# Homo sapiens ITPKC Inositol-trisphosphate 3-kinase C [Q96DU7]

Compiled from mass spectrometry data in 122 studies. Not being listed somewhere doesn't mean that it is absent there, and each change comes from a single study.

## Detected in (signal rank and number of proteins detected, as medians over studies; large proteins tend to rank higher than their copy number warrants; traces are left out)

* tonsil: rank 780 of 5000 (1 study)
* QH cells: rank 770 of 3500 (1 study)
* epidermis: rank 590 of 1900 (1 study)
* OE33 cells: rank 990 of 3700 (1 study)
* bronchial epithelial cells (Homo sapiens with Severe acute respiratory syndrome coronavirus 2): rank 1400 of 5400 (1 study)
* bronchial epithelial cells (Homo sapiens with Severe acute respiratory syndrome-related coronavirus): rank 1400 of 5400 (1 study)
* bronchial epithelial cells: rank 1500 of 5500 (1 study)
* tear fluid: rank 1500 of 3100 (3 studies, 840 to 2300)
* skin organoid epidermis: rank 2500 of 7100 (1 study)
* stratum corneum: rank 1800 of 3500 (1 study)
* cultured breast cell line: rank 2600 of 6900 (1 study)
* keratinocytes: rank 1900 of 3700 (2 studies, 1700 to 2100)
* EBC-1 cells: rank 2600 of 7100 (1 study)
* esophagus: rank 2200 of 4700 (2 studies, 2200 to 2300)
* skeletal muscle: rank 2400 of 5100 (1 study)
* organotypic epidermis: rank 2800 of 6700 (1 study)
* Caco-2 cells: rank 2300 of 4000 (2 studies, 1200 to 3400)
* SU.86.86 cells: rank 3300 of 7900 (1 study)
* foreskin fibroblasts: rank 3500 of 9000 (1 study)
* urothelial tumor cells: rank 2300 of 3700 (1 study)
* placenta barrier model: rank 3200 of 7000 (1 study)
* SK-MEL-28 cells: rank 3900 of 11000 (1 study)
* Caco-2 cells (Homo sapiens with Severe acute respiratory syndrome coronavirus 2): rank 2800 of 5200 (1 study)
* urothelial cells (Homo sapiens with BK polyomavirus): rank 3400 of 7500 (1 study)
* urothelial cells: rank 3400 of 7500 (1 study)
* urothelial tumoroids: rank 2400 of 3800 (1 study)
* K562 cells: rank 3400 of 7300 (3 studies, 1900 to 5000)
* primary hepatocytes: rank 3000 of 5400 (2 studies, 2900 to 3200)
* limbal epithelial stem cells: rank 2600 of 4100 (1 study)
* NCI-H1568 cells: rank 3500 of 7200 (1 study)
* epidermis of skin equivalent: rank 2500 of 3700 (1 study)
* 22Rv1 cells: rank 3600 of 7300 (1 study)
* skin fibroblasts: rank 3600 of 7300 (2 studies, 1600 to 5700)
* head and neck squamous cell carcinoma tumor: rank 4200 of 9200 (1 study)
* cultured adipocytes: rank 3500 of 6000 (1 study)
* cholangiocytes: rank 4000 of 7500 (1 study)
* SUM159PT cells: rank 3600 of 5800 (2 studies, 2700 to 4400)
* Huh7 cells: rank 4900 of 11000 (1 study)
* Hs 578T cells: rank 3500 of 5500 (1 study)
* HFFF-TERT fibroblasts (Homo sapiens with Human betaherpesvirus 5): rank 4300 of 7800 (1 study)
* MCF7 cells: rank 4400 of 8100 (4 studies, 3300 to 5600)
* HCT116 cells: rank 5100 of 11000 (1 study)
* IMR-90 cells: rank 4600 of 8800 (1 study)
* iPSC-derived myoblasts: rank 3800 of 5700 (1 study)
* MCF10A cells: rank 4700 of 8400 (2 studies, 4600 to 4700)
* SNU-C5 cells (Homo sapiens with Escherichia coli): rank 4900 of 9100 (1 study)
* H441 cells: rank 4600 of 7700 (2 studies, 4300 to 5000)
* HEK293 cells: rank 5000 of 9000 (2 studies, 4500 to 5500)
* SNU-C5 cells: rank 4700 of 8000 (1 study)
* sperm: rank 4400 of 6800 (2 studies, 3200 to 5600)
* MDA-MB-468 cells: rank 5600 of 11000 (1 study)
* U2OS cells: rank 4700 of 7600 (3 studies, 4500 to 5400)
* LS180 cells: rank 5600 of 11000 (1 study)
* colon organoids: rank 4500 of 6800 (1 study)
* HT-29 cells: rank 5000 of 8300 (4 studies, 3300 to 5900)
* T-REx-293 cells: rank 5200 of 8900 (1 study)
* induced pluripotent stem cells: rank 5100 of 8400 (2 studies, 4100 to 6100)
* HepG2 cells: rank 5200 of 8700 (2 studies, 4900 to 5500)
* A549 cells: rank 5100 of 8200 (5 studies, 4000 to 5600)
* BT-20 cells: rank 5100 of 8100 (1 study)
* articular chondrocytes: rank 4800 of 7200 (1 study)
* RKO cells: rank 4800 of 7000 (1 study)
* Jurkat cells: rank 5200 of 8400 (2 studies, 5000 to 5400)
* mesangial cells: rank 4700 of 6800 (1 study)
* endothelial colony forming cells: rank 5300 of 8300 (1 study)
* liver endothelial cells: rank 5400 of 8400 (1 study)
* embryonic stem cells: rank 5600 of 8900 (1 study)
* HEK293 Flp-In cells: rank 5400 of 8400 (1 study)
* lentoid bodies: rank 5500 of 8700 (1 study)
* D283 Med cells: rank 5800 of 9600 (1 study)
* trophectoderm-like cells: rank 5500 of 8600 (1 study)
* Calu-3 cells (Homo sapiens with Severe acute respiratory syndrome coronavirus 2): rank 5200 of 7400 (1 study)
* MDA-MB-231 cells: rank 5900 of 9400 (3 studies, 3800 to 6600)
* HUVEC: rank 5700 of 8900 (2 studies, 5500 to 5900)
* blood outgrowth endothelial cells: rank 5500 of 8300 (1 study)
* HaCaT cells: rank 5800 of 9000 (2 studies, 5600 to 5900)
* LS1034 cells: rank 5500 of 7900 (1 study)
* HEK293T cells: rank 5500 of 7800 (3 studies, 4100 to 6600)
* aortic endothelial cells: rank 5800 of 8600 (1 study)
* cultured cancer cells: rank 5700 of 8300 (1 study)
* SW1463 cells: rank 5900 of 8600 (1 study)
* lung endothelial cells: rank 5900 of 8500 (1 study)
* kidney tubular epithelial cells: rank 6200 of 9200 (1 study)
* prostate cancer cells: rank 6400 of 9600 (1 study)
* embryoid bodies: rank 6600 of 9500 (1 study)
* 1321N1 cells: rank 7000 of 11000 (1 study)

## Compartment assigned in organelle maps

* cytosol: U2OS cells, HEK293 cells, SGBS adipocytes, iNeurons, CFBE41o- cells

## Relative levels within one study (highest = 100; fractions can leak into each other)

* SK-BR-3 cells 100, HCC1954 cells 81, LCC2 cells 58, HCC70 cells 56, down to BT-549 cells 35
* HCC1419 cells 100, BT-20 cells 42, T47D cells 42, HCC38 cells 35, down to MDA-MB-157 cells 24
* SUM185PE cells 100, MDA-MB-468 cells 81, HCC1599 cells 76, MDA-MB-453 cells 75, down to HCC2157 cells 56
* HT-29 cells 100, induced pluripotent stem cells 67, RKO cells 46
* foreskin fibroblasts 100, embryoid bodies 28, embryonic stem cells 21
* SU.86.86 cells 100, TT cells 2, COR-L24 cells 1
* MIA PaCa-2 cells 100, HPAC cells 33, Panc 10.05 cells 5, SW1990 cells 5, down to AsPC-1 cells 1

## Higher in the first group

* ITM2B knockdown vs control, in migrasomes purified from human 786-O renal carcinoma cells: 1.5-fold (n=3)
* bleomycin (60 ug/mL, 72 h) vs DMSO control, in human A549 lung adenocarcinoma cells: 1.6-fold (n=5)
* TNFa-mix vs untreated, in human Caco-2 cells: 2-fold (n=6)
* SARS-CoV-2 infection (24 h) vs mock, in human Calu-3 cells: 1.5-fold (n=3)
* covalent PIN1 inhibitor CL41 vs DMSO, in cultured human cells: 1.8-fold (n=2)
* covalent PIN1 inhibitor CL71 vs DMSO, in cultured human cells: 1.5-fold (n=2)
* covalent PIN1 inhibitor CL74 vs DMSO, in cultured human cells: 1.3-fold (n=2)
* embryoid body differentiation vs undifferentiated stem cells, in embryoid bodies differentiated from human H9 embryonic stem cells vs human H9 embryonic stem cells: 1.3-fold (n=3)
* embryoid body differentiation vs undifferentiated stem cells, in embryoid bodies differentiated from human HS980 embryonic stem cells vs human HS980 embryonic stem cells: 1.4-fold (n=3)
* toxic epidermal necrolysis vs healthy skin, in pan-cytokeratin-positive keratinocytes laser-microdissected from FFPE skin biopsies of people: quantified only in TEN (n=5)
* TGFB1 (10 ng/mL, 48 h) vs untreated, in human HCCLM3 hepatocellular carcinoma cells: 2.7-fold (n=3)
* auxin-induced UPF1 depletion (12 h) vs DMSO, in human HCT116 cells with auxin-inducible degron-tagged UPF1: 1.6-fold (n=3)
* auxin-induced UPF1 depletion (15 h) vs DMSO, in human HCT116 cells with auxin-inducible degron-tagged UPF1: 1.7-fold (n=5)
* auxin-induced UPF1 depletion (18 h) vs DMSO, in human HCT116 cells with auxin-inducible degron-tagged UPF1: 2-fold (n=5)
* auxin-induced UPF1 depletion (24 h) vs DMSO, in human HCT116 cells with auxin-inducible degron-tagged UPF1: 2.9-fold (n=4)
* PHD2 and GSTP1 double knockout vs control, in human HT29 colorectal cancer cells: 2.2-fold (n=3)
* hydrogen peroxide (2 h, lysed 24 h later) vs untreated, in proliferative early-passage human IMR90 lung fibroblasts: 1.7-fold (n=3)
* induced hepatocytes vs iPSCs, both control, in induced hepatocytes differentiated from human iPSCs in culture vs human induced pluripotent stem cells: 2.6-fold (n=5)
* day 17 of differentiation vs day 0, in human induced pluripotent stem cells differentiated into keratinocytes in culture: 3.3-fold (n=5)
* day 13 of differentiation vs day 0 iPSCs, in human Ff-I01 iPSCs differentiated into hepatocyte-like cells in 2D culture: 1.4-fold (n=3)
* day 21 of differentiation vs day 0 iPSCs, in human Ff-I01 iPSCs differentiated into hepatocyte-like cells in 2D culture: 2.1-fold (n=3)
* apical-out suspension culture vs Matrigel culture, both in differentiation medium for 6 days, in human jejunal enteroids derived from adult stem cells: 2.3-fold (n=4)
* 10 nM R1881 vs ethanol vehicle, in human LNCaP cells grown in charcoal-stripped serum medium: 1.7-fold (n=3)
* FGF2 (24 h) vs control, in human MCF-7 breast cancer cells: quantified only in FGF2 24 h (n=3)
* palbociclib (7 days) vs DMSO, in serum-containing medium, in human MDA-MB-231 breast cancer cells: 1.8-fold (n=2)
* palbociclib (7 days) vs DMSO, serum-free medium for the last 24 h, in human MDA-MB-231 breast cancer cells: 1.8-fold (n=3)
* IFN-γ (24 h) vs no IFN-γ, both with negative control siRNA, in human NCI-H1944 lung adenocarcinoma cells: 1.4-fold (n=3)
* IFN-γ (24 h) vs no IFN-γ, both with PTP4A1 siRNA, in human NCI-H1944 lung adenocarcinoma cells: 1.4-fold (n=3)
* 3 nM carfilzomib (16 h) vs DMSO, in human OPM2 multiple myeloma cells: 1.5-fold (n=3)
* day 59 duct-like organoids vs day 13 pancreatic progenitors, in pancreatic cells differentiated in vitro from human embryonic stem cell line HUES8: 1.4-fold (n=3)
* day 18 vs day 0 of neuronal induction, 2D culture, in human ReNcell neural stem cells differentiated into neurons: 1.3-fold (n=2)
* 12 h after enzymatic dissociation vs undissociated monolayer, in human induced pluripotent stem cell-derived retinal pigment epithelium monolayers: 2.2-fold (n=3)
* 48 h after enzymatic dissociation vs undissociated monolayer, in human induced pluripotent stem cell-derived retinal pigment epithelium monolayers: 1.4-fold (n=3)
* 10-fold excess cysteine vs complete medium (24 h), in human SKBR3 cells: 2.3-fold (n=3)
* IFNγ priming vs no priming, both infected with EPEC-1 for 2 h, in human SNU-C5 colorectal cancer cells: 1.4-fold (n=2)
* hypoxia vs normoxia, both at pH 6.4, in human SW1222 colorectal cancer cells: 1.8-fold (n=3)
* acidic pH 6.4 vs pH 7.4, both in hypoxia, in human SW1222 colorectal cancer cells: 2.3-fold (n=3)

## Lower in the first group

* 22Rv1 prostate cancer cells vs benign RWPE-1 cells, both in MEM, in human 22Rv1 prostate cancer cells vs human RWPE-1 benign prostate epithelial cells: 2.1-fold (n=3)
* CB093 (24 h) vs DMSO, in human HCT-116 colon cancer cells: 1.5-fold (n=4)
* cysteine-free medium vs complete medium (24 h), in human HEK293T cells: 2-fold (n=4)
* MG132 vs DMSO in cysteine-free medium, in human HEK293T cells: 2.3-fold (n=4)
* LNCaP prostate cancer cells vs benign RWPE-1 cells, both in MEM, in human LNCaP prostate cancer cells vs human RWPE-1 benign prostate epithelial cells: 4.1-fold (n=3)
* RMC-7977 (168 h) vs DMSO, in human PANC-1 pancreatic cancer cells: 1.7-fold (n=3)
* PC3 prostate cancer cells vs benign RWPE-1 cells, both in MEM, in human PC3 prostate cancer cells vs human RWPE-1 benign prostate epithelial cells: 3.5-fold (n=3)

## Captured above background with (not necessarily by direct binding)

* 673A-MA probe pull-down vs DMSO no-probe control, in streptavidin pull-downs from human cells with doxycycline-induced NRAS Q61R expression after 14 days of senescence induction: 7.2-fold (n=4)
* ARID1A antibody pull-down vs IgG control, in anti-ARID1A co-immunoprecipitations from human UROtsa urothelial cells: quantified only in ARID1A IP (n=3)

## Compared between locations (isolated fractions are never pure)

* foreskin fibroblasts vs H9 embryonic stem cells, in Homo sapiens: 4.6-fold higher (n=3)
* HT-29 cells vs iPSCs, in Homo sapiens: 1.4-fold higher (n=3)

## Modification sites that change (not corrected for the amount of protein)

* S190 phosphorylation (Q96DU7): additional 10% serum (10 min) vs untreated, in human SU-DHL-4 cells: 15-fold higher (n=4)
* S9 phosphorylation (Q96DU7): 30 min anti-IgM stimulation vs unstimulated, both with DMSO solvent, in human BL-2 Burkitt lymphoma cells: 1.6-fold higher (n=2)
* S9 phosphorylation (Q96DU7): 10% serum (10 min) vs untreated, in human BT-474 cells: 8.7-fold lower (n=4)
* S9 phosphorylation (Q96DU7): 10% serum (10 min) vs untreated, in human ML-1 cells: 2.6-fold higher (n=4)
* T336 phosphorylation (Q96DU7): DYRK1A(WT)-SFB overexpression vs parental, in human RPE-1 retinal pigment epithelial cells: 1.7-fold higher (n=4)
* T336 phosphorylation (Q96DU7): kinase-dead DYRK1A(K188R)-SFB vs wild-type DYRK1A-SFB overexpression, in human RPE-1 retinal pigment epithelial cells: 1.5-fold lower (n=4)
* Y227 phosphorylation (Q96DU7): 10% serum (10 min) vs untreated, in human BT-474 cells: 230-fold higher (n=4)